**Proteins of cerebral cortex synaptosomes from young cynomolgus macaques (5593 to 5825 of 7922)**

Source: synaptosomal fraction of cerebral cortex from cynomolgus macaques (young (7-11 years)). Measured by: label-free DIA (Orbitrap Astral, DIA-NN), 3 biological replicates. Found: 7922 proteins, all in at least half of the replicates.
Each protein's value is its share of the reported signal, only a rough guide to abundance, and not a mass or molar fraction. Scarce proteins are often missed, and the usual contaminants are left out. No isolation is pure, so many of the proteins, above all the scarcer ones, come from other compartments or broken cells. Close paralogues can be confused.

5593. FBXO21 (F-box protein 21) [A0A7N9CD06]: 6.4 ppm
5594. TTC8 (Tetratricopeptide repeat domain 8) [A0A2K5TYK6]: 6.4 ppm
5595. TRIM36 (RING-type E3 ubiquitin transferase) [A0A2K5VUQ5]: 6.4 ppm
5596. SLC38A7 (Sodium-coupled neutral amino acid transporter 7) [G7Q1A3]: 6.4 ppm
5597. PNMA8C (PNMA family member 8C) [A0A2K5UN86]: 6.4 ppm
5598. NEMF (Nuclear export mediator factor) [G7PA77]: 6.4 ppm
5599. COX15 (Cytochrome c oxidase assembly homolog COX15) [A0A2K5VLD6]: 6.4 ppm
5600. PKN2 (protein kinase C) [G7NTM2]: 6.4 ppm
5601. DERA (deoxyribose-phosphate aldolase) [A0A2K5U9U9]: 6.4 ppm
5602. AGR3 (Anterior gradient 3, protein disulphide isomerase family member) [G7P0T1]: 6.4 ppm
5603. NLK (Mitogen-activated protein kinase) [G7PTW3]: 6.4 ppm
5604. A0A2K5VV87 (Ig-like domain-containing protein): 6.4 ppm
5605. ZMYM3 (Zinc finger MYM-type containing 3) [A0A2K5VH61]: 6.4 ppm
5606. RIC3 (Protein RIC-3) [G7PQS9]: 6.4 ppm
5607. FRS3 (Fibroblast growth factor receptor substrate 3) [A0A7N9DHG1]: 6.4 ppm
5608. SEMA5A (Semaphorin 5A) [A0A2K5WQ09]: 6.4 ppm
5609. GCHFR (GTP cyclohydrolase 1 feedback regulatory protein) [G7PAX6]: 6.3 ppm
5610. ERGIC3 (Endoplasmic reticulum-Golgi intermediate compartment protein 3) [Q4R8X1]: 6.3 ppm
5611. PLD2 (Phospholipase) [A0A2K5W8V3]: 6.3 ppm
5612. SNX19 (Sorting nexin 19) [A0A2K5WCE8]: 6.3 ppm
5613. CD163 (CD163 molecule) [A0A2K5URV8]: 6.3 ppm
5614. MED22 (Mediator of RNA polymerase II transcription subunit 22) [G7PR93]: 6.3 ppm
5615. TLE1 (TLE family member 4, transcriptional corepressor) [A0A2K5VZW9]: 6.3 ppm
5616. CLN5 (Bis(monoacylglycero)phosphate synthase CLN5) [A0A2K5VNN5]: 6.3 ppm
5617. RAB3IL1 (RAB3A interacting protein like 1) [A0A2K5VUP7]: 6.3 ppm
5618. DGKD (Diacylglycerol kinase) [A0A7N9DE43]: 6.3 ppm
5619. PAOX (Polyamine oxidase) [A0A2K5VF93]: 6.3 ppm
5620. SOGA1 (Suppressor of glucose, autophagy associated 1) [A0A2K5V549]: 6.3 ppm
5621. ITGB1BP1 (Integrin subunit beta 1 binding protein 1) [G7PLK2]: 6.3 ppm
5622. OTUD7A (ubiquitinyl hydrolase 1) [A0A2K5X0M5]: 6.3 ppm
5623. METTL7B (Methyltransferase like 7B) [G7PIE8]: 6.3 ppm
5624. ZHX1 (Zinc fingers and homeoboxes protein 1) [G7PCR6]: 6.3 ppm
5625. WDSUB1 (WD repeat, SAM and U-box domain-containing protein 1) [A0A2K5UIU4]: 6.3 ppm
5626. TNRC6A (Trinucleotide repeat containing adaptor 6A) [A0A7N9CT62]: 6.3 ppm
5627. A0A7N9CB55 (non-specific serine/threonine protein kinase): 6.3 ppm
5628. PLCH1 (Phosphoinositide phospholipase C) [A0A2K5WZM8]: 6.3 ppm
5629. CSTF1 (Cleavage stimulation factor 50 kDa subunit) [Q4R7X3]: 6.3 ppm
5630. PKN1 (Protein kinase N1) [A0A2K5WD50]: 6.3 ppm
5631. A0A2K5WMC8 (LIM zinc-binding domain-containing protein): 6.3 ppm
5632. AMER3 (APC membrane recruitment protein 3) [A0A7N9CMZ6]: 6.3 ppm
5633. TTC39B (Tetratricopeptide repeat protein 39B) [Q95LT8]: 6.3 ppm
5634. MROH1 (Maestro heat like repeat family member 1) [A0A2K5V1S5]: 6.3 ppm
5635. RAC3 (Rac family small GTPase 3) [A0A7N9IHA5]: 6.3 ppm
5636. COG7 (Conserved oligomeric Golgi complex subunit 7) [G7Q0Q3]: 6.3 ppm
5637. A0A2K5X8G4 (Voltage-dependent L-type calcium channel subunit alpha-1C): 6.3 ppm
5638. MACROH2A2 (Core histone macro-H2A) [G7PF47]: 6.3 ppm, detected in 2 of 3
5639. WDR59 (WD repeat domain 59) [A0A2K5U623]: 6.3 ppm
5640. DOP1A (DOP1 leucine zipper like protein A) [A0A2K5V0M3]: 6.3 ppm
5641. NSG1 (Neuronal vesicle trafficking-associated protein 1) [Q4R5Q3]: 6.3 ppm
5642. QTRT2 (Queuine tRNA-ribosyltransferase accessory subunit 2) [A0A2K5WXF5]: 6.3 ppm
5643. A0A7N9DA22 (BMERB domain-containing protein): 6.3 ppm
5644. CDKN1B (Cyclin-dependent kinase inhibitor 1B) [G7PJW2]: 6.3 ppm
5645. LIG3 (DNA ligase) [G7PU29]: 6.2 ppm
5646. TRMT11 (tRNA (guanine(10)-N2)-methyltransferase homolog) [A0A2K5WYZ9]: 6.2 ppm
5647. RNF20 (E3 ubiquitin protein ligase) [A0A2K5WX05]: 6.2 ppm
5648. A0A7N9CXY6 (ADP ribosylation factor like GTPase 5A): 6.2 ppm
5649. ABL1 (Tyrosine-protein kinase) [G7PRB8]: 6.2 ppm
5650. PES1 (Pescadillo ribosomal biogenesis factor 1) [A0A2K5VPF2]: 6.2 ppm
5651. FCHSD2 (FCH and double SH3 domains 2) [A0A2K5VCD5]: 6.2 ppm
5652. SACS (Sacsin molecular chaperone) [A0A2K5W8U0]: 6.2 ppm
5653. PTBP1 (Polypyrimidine tract-binding protein 1) [A0A2K5U5V2]: 6.2 ppm
5654. KIF11 (Kinesin family member 11) [A0A2K5U289]: 6.2 ppm
5655. LMO1 (LIM domain only 1) [A0A2K5U6J5]: 6.2 ppm
5656. LRCH3 (Leucine rich repeats and calponin homology domain containing 3) [A0A2K5VSC4]: 6.2 ppm
5657. PHKA2 (Phosphorylase b kinase regulatory subunit) [G7Q2B7]: 6.2 ppm
5658. BBS1 (Bardet-Biedl syndrome 1) [A0A7N9DDW7]: 6.2 ppm
5659. LCP2 (Lymphocyte cytosolic protein 2) [A0A2K5X5V1]: 6.2 ppm
5660. CTBS (Chitobiase) [A0A2K5VHA7]: 6.2 ppm
5661. SSPN (Sarcospan) [A0A2K5VTE9]: 6.2 ppm
5662. CFAP418 (Cilia- and flagella-associated protein 418) [G7PC93]: 6.2 ppm
5663. NOB1 (RNA-binding protein NOB1) [Q4R537]: 6.2 ppm
5664. TM2D3 (TM2 domain-containing protein 3) [A0A2K5UIJ1]: 6.2 ppm
5665. ENTREP2 (Endosomal transmembrane epsin interactor 2) [A0A2K5TV13]: 6.1 ppm
5666. PNKP (Polynucleotide kinase 3'-phosphatase) [A0A2K5X601]: 6.1 ppm
5667. TH (Tyrosine 3-monooxygenase) [A0A2K5W0S8]: 6.1 ppm
5668. TMEM104 (Transmembrane protein 104) [A0A2K5VIF0]: 6.1 ppm
5669. TAOK3 (Serine/threonine-protein kinase TAO3) [A0A7N9CKX3]: 6.1 ppm
5670. ADCK1 (AarF domain-containing protein kinase 1) [A0A2K5WAW9]: 6.1 ppm
5671. XPO6 (Exportin 6) [A0A2K5VRV6]: 6.1 ppm
5672. GNPTAB (N-acetylglucosamine-1-phosphate transferase subunits alpha and beta) [A0A2K5WM94]: 6.1 ppm
5673. CDKN2D (Cyclin dependent kinase inhibitor 2D) [A0A2K5V2B4]: 6.1 ppm
5674. ARMCX2 (Armadillo repeat containing X-linked 2) [A0A7N9CFY0]: 6.1 ppm
5675. NFYB (Nuclear transcription factor Y subunit beta) [A0A2K5TKA1]: 6.1 ppm
5676. SLC2A6 (Solute carrier family 2 member 6) [A0A7N9IC05]: 6.1 ppm
5677. HEATR5B (HEAT repeat containing 5B) [A0A2K5V267]: 6.1 ppm
5678. JAKMIP1 (Janus kinase and microtubule interacting protein 1) [A0A2K5VCL3]: 6.1 ppm
5679. SART1 (Spliceosome associated factor 1, recruiter of U4/U6.U5 tri-snRNP) [A0A2K5U0B8]: 6.1 ppm
5680. IFIT1 (Antiviral innate immune response effector IFIT1) [Q4R5F5]: 6.1 ppm
5681. CSTPP1 (Centriolar satellite-associated tubulin polyglutamylase complex regulator 1) [Q4R5A4]: 6.1 ppm
5682. CRTC3 (CREB regulated transcription coactivator 3) [A0A2K5VEH1]: 6.1 ppm
5683. EXTL3 (Exostosin like glycosyltransferase 3) [G7PD46]: 6.1 ppm
5684. UBR1 (E3 ubiquitin-protein ligase) [A0A2K5WU24]: 6.1 ppm
5685. NRDC (Nardilysin convertase) [G8F3N6]: 6.1 ppm
5686. OSBPL3 (Oxysterol-binding protein) [A0A2K5X329]: 6 ppm
5687. CBFB (Core-binding factor subunit beta) [A0A2K5U834]: 6 ppm
5688. GALNT11 (Polypeptide N-acetylgalactosaminyltransferase) [A0A2K5VR32]: 6 ppm
5689. TUBB6 (Tubulin beta chain) [A0A2K5WZE1]: 6 ppm
5690. SF3B1 (Splicing factor 3b subunit 1) [A0A7N9CZ34]: 6 ppm
5691. A0A2K5WNG3 (WD repeat-containing protein 81): 6 ppm
5692. SPAG1 (Sperm associated antigen 1) [A0A2K5UL46]: 6 ppm
5693. NELFA (Negative elongation factor complex member A) [A0A2K5VAL8]: 6 ppm
5694. A0A7N9IAU2 (ADP-dependent glucokinase): 6 ppm
5695. MFSD5 (Molybdate-anion transporter) [G7PHU4]: 6 ppm
5696. A0A7N9ICI1 (Uncharacterized protein): 6 ppm
5697. OAF (Out at first protein homolog) [A0A2K5V414]: 6 ppm
5698. PGM5 (Phosphoglucomutase 5) [A0A2K5VRN8]: 6 ppm
5699. ZSWIM8 (Zinc finger SWIM-type containing 8) [A0A2K5WY71]: 6 ppm
5700. GRAMD1B (GRAM domain containing 1B) [A0A2K5UJL3]: 6 ppm
5701. DOCK7 (Dedicator of cytokinesis 7) [A0A2K5V5M7]: 6 ppm
5702. FOCAD (Focadhesin) [A0A7N9CDL8]: 6 ppm
5703. SMAD1 (Mothers against decapentaplegic homolog) [A0A2K5X3T2]: 6 ppm
5704. PPM1G (Protein phosphatase 1G) [Q4R4V2]: 6 ppm
5705. EPHX4 (Epoxide hydrolase 4) [A0A2K5TKF8]: 6 ppm
5706. RASGRP2 (RAS guanyl releasing protein 2) [A0A7N9CIC2]: 6 ppm
5707. ABCA13 (ATP binding cassette subfamily A member 13) [A0A2K5TXB8]: 6 ppm
5708. CHCHD5 (Coiled-coil-helix-coiled-coil-helix domain containing 5) [A0A2K5VQH6]: 6 ppm
5709. PNMT (Phenylethanolamine N-methyltransferase) [A0A2K5W5P1]: 6 ppm
5710. PAXX (PAXX non-homologous end joining factor) [A0A2K5UMD4]: 6 ppm
5711. MOAP1 (Modulator of apoptosis 1) [Q95KI4]: 6 ppm
5712. MAP3K13 (Mitogen-activated protein kinase kinase kinase 13) [G7NYY6]: 6 ppm
5713. MBOAT2 (Membrane bound O-acyltransferase domain containing 2) [A0A2K5WBU2]: 6 ppm
5714. EGM_16135 (Ubiquitin-like protein SB132) [A0A2K5TNJ1]: 6 ppm
5715. USP31 (ubiquitinyl hydrolase 1) [A0A2K5TN99]: 6 ppm
5716. MOSPD2 (Motile sperm domain containing 2) [A0A2K5WBV5]: 6 ppm
5717. CDK17 (Cyclin dependent kinase 17) [A0A7N9CK00]: 6 ppm
5718. MRM2 (rRNA methyltransferase 2, mitochondrial) [A0A7N9D2C1]: 6 ppm
5719. A0A2K5TJE8 (BMERB domain-containing protein): 6 ppm
5720. NELL1 (Neural EGFL like 1) [A0A2K5VAV9]: 6 ppm
5721. UGDH (UDP-glucose 6-dehydrogenase) [G7P5F7]: 6 ppm
5722. RARS2 (arginine--tRNA ligase) [G7P3K3]: 6 ppm
5723. PLXDC2 (Plexin domain containing 2) [G7PEH7]: 6 ppm
5724. SLC16A1 (Monocarboxylate transporter 1) [G7NW70]: 6 ppm
5725. ITGAX (Integrin subunit alpha X) [A0A2K5V3H7]: 5.9 ppm
5726. PRMT3 (Protein arginine methyltransferase 3) [A0A2K5WKK1]: 5.9 ppm
5727. JOSD1 (Josephin-1) [A0A7N9DEN6]: 5.9 ppm
5728. ABCA7 (ATP binding cassette subfamily A member 7) [A0A2K5W978]: 5.9 ppm
5729. QPCT (Glutaminyl-peptide cyclotransferase) [A0A2K5WKT2]: 5.9 ppm
5730. MAP3K4 (Mitogen-activated protein kinase kinase kinase 4) [A0A2K5U6F9]: 5.9 ppm
5731. A0A7N9CNR8 (Mitoguardin 2): 5.9 ppm
5732. BCAS2 (Pre-mRNA-splicing factor SPF27) [I7GHG7]: 5.9 ppm
5733. CDC73 (Cell division cycle 73) [G7NXD7]: 5.9 ppm
5734. AGPAT4 (1-acyl-sn-glycerol-3-phosphate acyltransferase delta) [Q4R581]: 5.9 ppm
5735. HDAC6 (Histone deacetylase 6) [A0A2K5VKA4]: 5.9 ppm
5736. DHX36 (RNA helicase) [G7NZL0]: 5.9 ppm
5737. MAPK11 (Mitogen-activated protein kinase 11) [A0A2K5U104]: 5.9 ppm
5738. MATN2 (Matrilin 2) [A0A2K5W0B0]: 5.9 ppm
5739. JOSD2 (ubiquitinyl hydrolase 1) [A0A2K5VQ50]: 5.9 ppm
5740. BBS4 (Bardet-Biedl syndrome 4) [A0A7N9DD39]: 5.9 ppm
5741. CBLL1 (E3 ubiquitin-protein ligase Hakai) [Q4R7I8]: 5.9 ppm
5742. AKT1 (RAC-alpha serine/threonine-protein kinase) [G7PBQ9]: 5.9 ppm
5743. NCKAP1L (NCK associated protein 1 like) [A0A2K5U8H4]: 5.9 ppm
5744. ZC3H14 (Zinc finger CCCH domain-containing protein 14) [Q4R6F6]: 5.9 ppm
5745. NEU4 (exo-alpha-sialidase) [A0A2K5U8B9]: 5.9 ppm
5746. SRSF10 (Serine and arginine rich splicing factor 10) [A0A2K5WRC2]: 5.9 ppm
5747. ABCG1 (ATP binding cassette subfamily G member 1) [A0A2K5TLL6]: 5.9 ppm
5748. MYOF (Myoferlin) [A0A2K5W466]: 5.9 ppm
5749. MTR (Methionine synthase) [A0A2K5V0K1]: 5.9 ppm
5750. GMEB2 (Glucocorticoid modulatory element binding protein 2) [A0A7N9D8T2]: 5.9 ppm
5751. RHOF (Ras homolog family member F, filopodia associated) [A0A2K5V0R3]: 5.9 ppm
5752. CASP9 (Caspase 9) [A0A2K5VNR8]: 5.9 ppm
5753. CWC27 (Spliceosome-associated protein CWC27 homolog) [Q4R713]: 5.9 ppm
5754. APOL2 (Apolipoprotein L2) [A0A7N9CW46]: 5.9 ppm
5755. RCCD1 (RCC1 domain-containing protein 1) [Q4R828]: 5.9 ppm
5756. KLHDC9 (Kelch domain containing 9) [A0A2K5V1J0]: 5.9 ppm
5757. POLR2B (DNA-directed RNA polymerase subunit beta) [G7P5R6]: 5.9 ppm
5758. TRIOBP (TRIO and F-actin binding protein) [A0A2K5ULT7]: 5.9 ppm
5759. CASC3 (Protein CASC3) [A0A2K5WWK0]: 5.9 ppm
5760. INPP5D (phosphatidylinositol-3,4,5-trisphosphate 5-phosphatase) [A0A2K5V4X5]: 5.9 ppm
5761. CHTOP (Chromatin target of PRMT1) [A0A2K5VU82]: 5.9 ppm
5762. CTIF (Cap binding complex dependent translation initiation factor) [A0A2K5WJK6]: 5.9 ppm
5763. ISG15 (ISG15 ubiquitin like modifier) [A0A2K5WVM4]: 5.9 ppm
5764. KCNMB4 (Calcium-activated potassium channel subunit beta) [A0A7N9CUG2]: 5.9 ppm
5765. A0A7N9CT09 (Uncharacterized protein): 5.8 ppm, detected in 2 of 3
5766. A0A2K5W270 (protein-tyrosine-phosphatase): 5.8 ppm
5767. VHL (von Hippel-Lindau tumor suppressor) [A0A7N9D7T4]: 5.8 ppm
5768. A0A2K5W7Q0 (Prolactin regulatory element-binding protein): 5.8 ppm
5769. WDR70 (WD repeat-containing protein 70) [A0A7N9IGL5]: 5.8 ppm
5770. MYO1D (Unconventional myosin-Id) [A0A2K5V6Z7]: 5.8 ppm
5771. KRT19 (Keratin, type I cytoskeletal 19) [A0A2K5W9Q7]: 5.8 ppm
5772. A0A2K5VK63 (28S ribosomal protein S14, mitochondrial): 5.8 ppm
5773. SGCB (Beta-sarcoglycan) [A0A7N9CUG7]: 5.8 ppm
5774. LYZ (Lysozyme C) [A0A7N9CYX6]: 5.8 ppm
5775. A0A2K5TK90 (MAGE domain-containing protein): 5.8 ppm
5776. SLC23A2 (Sodium-dependent vitamin C transporter 2) [G7PGW8]: 5.8 ppm
5777. LGALS3BP (Galectin 3 binding protein) [A0A7N9CVY0]: 5.8 ppm
5778. FLRT1 (Fibronectin leucine rich transmembrane protein 1) [A0A2K5UJR4]: 5.8 ppm
5779. MFN1 (Mitofusin 1) [A0A2K5WCF4]: 5.8 ppm
5780. ABCC4 (ATP binding cassette subfamily C member 4) [A0A2K5W0Z4]: 5.8 ppm
5781. NFIA (Nuclear factor 1) [A0A2K5U302]: 5.8 ppm
5782. MET (Hepatocyte growth factor receptor) [A0A2K5UM36]: 5.8 ppm
5783. ABCC8 (ATP binding cassette subfamily C member 8) [A0A2K5VBY0]: 5.8 ppm
5784. NFIX (Nuclear factor 1) [A0A2K5WQ42]: 5.8 ppm
5785. IWS1 (Interacts with SUPT6H, CTD assembly factor 1) [A0A7N9IEX2]: 5.8 ppm
5786. SDC3 (Syndecan) [A0A2K5U2Y5]: 5.8 ppm
5787. Mafa-DRA (MHC class I antigen) [A4L283]: 5.8 ppm
5788. ARHGEF10L (Rho guanine nucleotide exchange factor 10 like) [A0A2K5X037]: 5.8 ppm
5789. TYW5 (tRNA-yW synthesizing protein 5) [G7PL50]: 5.8 ppm
5790. LYPLA2 (palmitoyl-protein hydrolase) [A0A2K5TMQ1]: 5.8 ppm
5791. SNRNP200 (U5 small nuclear ribonucleoprotein 200 kDa helicase) [A0A2K5X457]: 5.8 ppm
5792. C12orf43 (Protein CUSTOS) [A0A2K5WYC5]: 5.8 ppm, detected in 2 of 3
5793. LONP2 (Lon protease homolog 2, peroxisomal) [A0A2K5UNC7]: 5.8 ppm
5794. GLCE (heparosan-N-sulfate-glucuronate 5-epimerase) [G7P900]: 5.8 ppm
5795. A0A7N9CPY6 (ELMO domain containing 2): 5.8 ppm
5796. MFHAS1 (Multifunctional ROCO family signaling regulator 1) [A0A2K5V9U4]: 5.7 ppm
5797. NUP205 (Nucleoporin 205) [A0A2K5WJA6]: 5.7 ppm
5798. NFATC2 (Nuclear factor of activated T cells 2) [A0A2K5VQU6]: 5.7 ppm
5799. DHTKD1 (2-oxoadipate dehydrogenase complex component E1) [A0A2K5V4J4]: 5.7 ppm
5800. GPR22 (G protein-coupled receptor 22) [I7GLD7]: 5.7 ppm
5801. CEP43 (Centrosomal protein 43) [Q4R7V3]: 5.7 ppm
5802. A0A7N9CZX7 (CWF19-like protein 1): 5.7 ppm
5803. SART3 (Spliceosome associated factor 3, U4/U6 recycling protein) [A0A2K5WYG0]: 5.7 ppm
5804. SLC6A20 (Transporter) [A0A7N9D6L1]: 5.7 ppm, detected in 2 of 3
5805. LRRC8D (Leucine rich repeat containing 8 VRAC subunit D) [A0A7N9CFD6]: 5.7 ppm
5806. BCL11A (BCL11 transcription factor A) [A0A2K5UGP9]: 5.7 ppm
5807. ISY1 (ISY1 splicing factor homolog) [A0A7N9CWY2]: 5.7 ppm
5808. ATF2 (Cyclic AMP-dependent transcription factor ATF-2) [G7PKV5]: 5.7 ppm
5809. ATP11A (Phospholipid-transporting ATPase) [A0A2K5V170]: 5.7 ppm
5810. CCDC8 (Coiled-coil domain containing 8) [A0A2K5VWE0]: 5.7 ppm
5811. DUSP12 (Tyrosine-protein phosphatase domain-containing protein) [A0A7N9IDV8]: 5.7 ppm
5812. KCNQ3 (Potassium voltage-gated channel subfamily Q member 3) [A0A2K5U9P4]: 5.7 ppm
5813. EIF4E2 (Eukaryotic translation initiation factor 4E type 2) [G7PKB1]: 5.7 ppm
5814. TMEM131 (Transmembrane protein 131) [A0A2K5WWU9]: 5.7 ppm
5815. MTMR4 (protein-tyrosine-phosphatase) [A0A2K5TKB7]: 5.7 ppm
5816. RC3H2 (RING-type E3 ubiquitin transferase) [A0A2K5VAS7]: 5.7 ppm
5817. CAPN7 (Calpain 7) [A0A7N9CN03]: 5.7 ppm
5818. MEF2C (Myocyte enhancer factor 2C) [A0A7N9IBE8]: 5.7 ppm
5819. PEX16 (Peroxisomal membrane protein PEX16) [A0A2K5TZ45]: 5.7 ppm
5820. CPSF3 (Cleavage and polyadenylation specific factor 3) [A0A2K5U795]: 5.7 ppm
5821. ASPHD2 (Aspartate beta-hydroxylase domain-containing protein 2) [A0A2K5WFE4]: 5.7 ppm
5822. VNN1 (Pantetheinase) [A0A2K5VL90]: 5.7 ppm
5823. IRAG1 (Inositol 1,4,5-triphosphate receptor associated 1) [A0A2K5TKV9]: 5.6 ppm
5824. RRAGB (Ras-related GTP-binding protein) [G7Q2V5]: 5.6 ppm
5825. ABCC5 (ATP binding cassette subfamily C member 5) [A0A2K5WLN3]: 5.6 ppm